IL1B (Interleukin-1 beta), Homo sapiens [P01584]

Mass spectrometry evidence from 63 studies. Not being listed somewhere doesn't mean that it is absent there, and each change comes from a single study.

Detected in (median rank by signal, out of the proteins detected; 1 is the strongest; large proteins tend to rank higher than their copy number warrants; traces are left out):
* cancer-associated fibroblasts [no. 450 of 6400 (1 study)]
* cultured breast cell line [no. 570 of 6900 (1 study)]
* THP-1 macrophages [no. 580 of 4900 (7 studies, 29 to 1500)]
* THP-1 macrophages (Homo sapiens with Vaccinia virus) [no. 880 of 7200 (1 study)]
* monocytes [no. 630 of 3200 (2 studies, 110 to 1100)]
* OKF6/TERT1 cells [no. 900 of 4100 (1 study)]
* bronchial epithelial cells (Homo sapiens with Severe acute respiratory syndrome coronavirus 2) [no. 1100 of 5400 (1 study)]
* DKFZ-BT66 cells [no. 1200 of 5700 (1 study)]
* HFF cells infected with parasites (Toxoplasma gondii with Homo sapiens) [no. 1100 of 4000 (1 study)]
* monocyte-derived macrophages [no. 1400 of 5800 (4 studies, 270 to 3000)]
* HGEK-16 gingival keratinocytes (Homo sapiens with Aggregatibacter actinomycetemcomitans) [no. 1400 of 3300 (1 study)]
* bronchial epithelial cells (Homo sapiens with Severe acute respiratory syndrome-related coronavirus) [no. 1800 of 5400 (1 study)]
* A431 cells [no. 2400 of 7900 (1 study)]
* HGEK-16 gingival keratinocytes (Homo sapiens with Aggregatibacter aphrophilus) [no. 1600 of 3300 (1 study)]
* mesenchymal stem cells [no. 1700 of 3300 (1 study)]
* U-87 MG cells [no. 1500 of 2500 (1 study)]
* coronary artery smooth muscle cells [no. 2000 of 4000 (1 study)]
* N/TERT keratinocytes [no. 2200 of 4700 (1 study)]
* DKFZ-BT40 cells [no. 2400 of 5600 (1 study)]
* keratinocytes [no. 2200 of 4100 (4 studies, 1400 to 3300)]
* iPSC-derived macrophages [no. 3000 of 7200 (2 studies, 230 to 5700)]
* bronchial epithelial cells [no. 2700 of 5500 (1 study)]
* colon [no. 2600 of 4800 (1 study)]
* ES-2 cells [no. 2600 of 4800 (1 study)]
* MEG-01 cells [no. 3400 of 7400 (1 study)]
* granulosa cells [no. 3000 of 5700 (1 study)]
* urothelial cells [no. 3600 of 7500 (1 study)]
* HT-1080 cells [no. 3900 of 8200 (3 studies, 1000 to 4400)]
* urothelial cells (Homo sapiens with BK polyomavirus) [no. 3900 of 7500 (1 study)]
* LM2 cells [no. 4000 of 7400 (1 study)]
* placenta barrier model [no. 4500 of 7000 (1 study)]

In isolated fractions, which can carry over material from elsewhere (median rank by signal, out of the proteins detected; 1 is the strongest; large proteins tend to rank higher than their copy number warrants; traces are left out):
* THP-1 macrophages, lipid droplets [no. 340 of 1600 (1 study)]

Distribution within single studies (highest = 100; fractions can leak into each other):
* SUM149PT cells 100, BT-20 cells 14, HCC1419 cells 8, HCC1143 cells 8, down to T47D cells 6
* NALL-1 cells 100, SUP-B15 cells 78, MHH-CALL-2 cells 56, TMD5 cells 49, down to CCRF-HSB-2 cells 6
* A431 cells 100, SK-MEL-147 cells 11

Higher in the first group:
* TGS1 knockdown vs control shRNA [human acute myeloid leukaemia cells]: 2× (n=3)
* SARS-CoV infection vs mock, both vehicle-treated [primary normal human bronchial epithelial cells (NHBE) grown in culture]: 2.5× (n=6)
* SARS-CoV-2 infection vs mock, both vehicle-treated [primary normal human bronchial epithelial cells (NHBE) grown in culture]: 5.5× (n=6)
* 3 µM Compound X (18 h) vs DMSO vehicle [primary human intrahepatic cholangiocytes grown in culture]: 1.9× (n=3)
* omipalisib vs DMSO [CT5-3hTERT cancer-associated fibroblast spheroids]: 3.2× (n=3)
* TGFB1 (10 ng/mL, 48 h) vs untreated [human HCCLM3 hepatocellular carcinoma cells]: 3.2× (n=3)
* HK83 Δhcp vs wild-type HK83, both with A. actinomycetemcomitans JP2 [immortalized human gingival keratinocyte HGEK-16 cells]: 3.5× (n=6)
* HK83 Δtle5 Δglh vs wild-type HK83, both with A. actinomycetemcomitans JP2 [immortalized human gingival keratinocyte HGEK-16 cells]: 4× (n=6)
* CD44 siRNA knockdown vs control [human Hs578T breast cancer cells]: 1.8× (n=3)
* IFNγ plus LPS (48 h) vs untreated [macrophages differentiated from human induced pluripotent stem cells]: quantified only in M1 IFNγ+LPS (n=3)
* IFNγ plus LPS vs IL-4 (48 h) [macrophages differentiated from human induced pluripotent stem cells]: quantified only in M1 IFNγ+LPS (n=3)
* LPS (6 h) vs unstimulated [human iPSC-derived macrophages (KOLF2 line) differentiated in culture]: 28× (n=3)
* LPS (24 h) vs unstimulated [human iPSC-derived macrophages (KOLF2 line) differentiated in culture]: 9× (n=3)
* erdafitinib-resistant vs parental [human JMSU1 bladder cancer cells]: quantified only in resistant (n=3)
* triciribine (6 h) vs DMSO (6 h) [human KASUMI-2 acute lymphoblastic leukemia cells]: 1.9× (n=4)
* triciribine (24 h) vs DMSO (24 h) [human KASUMI-2 acute lymphoblastic leukemia cells]: 2× (n=4)
* transformed M1B26 cells vs MCF10A cells [FACS-sorted green-labelled human M1B26 cells (transformed MCF10A derivative) vs FACS-sorted red-labelled human MCF10A breast epithelial cells]: 2.2× (n=5)
* CD44 siRNA knockdown vs control [human MDA-MB-231 breast cancer cells]: 1.6× (n=3)
* palbociclib (7 days) vs DMSO, in serum-containing medium [human MDA-MB-231 breast cancer cells]: 6.8× (n=2)
* palbociclib (7 days) vs DMSO, serum-free medium for the last 24 h [human MDA-MB-231 breast cancer cells]: 3.4× (n=3)
* LPS (100 ng/ml, 4 h) vs unstimulated [CD14+ monocytes purified from human peripheral blood and cultured 4 h in RPMI with 5% FCS]: 20× (n=5)
* LPS (1 h) vs untreated [human monocyte-derived dendritic cells differentiated in culture from blood monocytes]: 15× (n=5)
* LPS (4 h) vs untreated [human monocyte-derived dendritic cells differentiated in culture from blood monocytes]: 220× (n=5)
* M1 polarization (LPS + IFN-gamma) vs M2 polarization (IL-4 + IL-13) [in vitro polarized macrophages derived from blood monocytes of healthy donors]: quantified only in M1 macrophages (n=3)
* metformin vs no metformin, both with IFN-gamma [human monocyte-derived macrophages]: 3.4× (n=8)
* re-adherent cells vs spheroids [human epithelial ovarian cancer cells]: 2.7× (n=3)
* rosiglitazone vs DMSO (4 days) [in vitro differentiated human SGBS adipocytes]: 5.7× (n=4)
* 10 µM TBBPS vs DMSO (4 days) [in vitro differentiated human SGBS adipocytes]: 4.3× (n=4)
* 10 µM TCBPS vs DMSO (4 days) [in vitro differentiated human SGBS adipocytes]: 3.6× (n=4)
* rosiglitazone vs DMSO (8 days) [in vitro differentiated human SGBS adipocytes]: 10× (n=3); this study has 2 more such comparisons
* LPS (100 ng/ml, 8 h) vs unstimulated [PMA-differentiated human THP-1 cells expressing dCas9-KRAB (CRISPRi)]: 4.3× (n=6)
* PMA (24 h) vs untreated [human wild-type THP-1 cells]: 6.6× (n=4)
* PMA (24 h) vs untreated, in CAPN2 knockout cells [human CAPN2-knockout THP-1 cells]: 7.8× (n=4)
* reconditioning with whole blood vs decellularized [tissue-engineered human veins]: 2.3× (n=15)

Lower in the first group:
* STBD1 siRNA knockdown vs control siRNA [human clear cell renal cell carcinoma (ccRCC) cell line cells]: 1.7× (n=3)
* elesclomol with CuCl2 vs vehicle (DMSO) [human HT-1080 fibrosarcoma cells]: 1.8× (n=3)
* compound T (48 h) vs DMSO [human PC3 cells]: quantified only in PC3 DMSO (n=3)
* 10 µM TBBPA vs DMSO (4 days) [in vitro differentiated human SGBS adipocytes]: quantified only in DMSO 4 days (n=4)
* MVA infection (12 h) vs mock-infected (12 h) [PMA-differentiated human THP-1 macrophages]: 4.7× (n=2)
* MVA infection with cytosine arabinoside (12 h) vs mock-infected (12 h) [PMA-differentiated human THP-1 macrophages]: 4.2× (n=2)
* 2-bromopalmitate vs DMSO vehicle [PMA-differentiated human THP-1 macrophages stimulated with LPS and IFNγ for 3 h]: 2.1× (n=3)
* OPE mixture 1:20,000 vs vehicle [human THP-1 macrophages]: 2.8× (n=3)

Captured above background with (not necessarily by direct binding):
* 673A-Ald probe pull-down vs DMSO no-probe control [streptavidin pull-downs from human cells with doxycycline-induced NRAS Q61R expression after 14 days of senescence induction]: 2.9× (n=4)
* 673A-MA probe pull-down vs DMSO no-probe control [streptavidin pull-downs from human cells with doxycycline-induced NRAS Q61R expression after 14 days of senescence induction]: 9.5× (n=4)

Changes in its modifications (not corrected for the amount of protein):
* S133 phosphorylation (P01584): 10% serum (10 min) vs untreated [human cardiac myocytes (HCM) in culture]: 2× lower (n=4)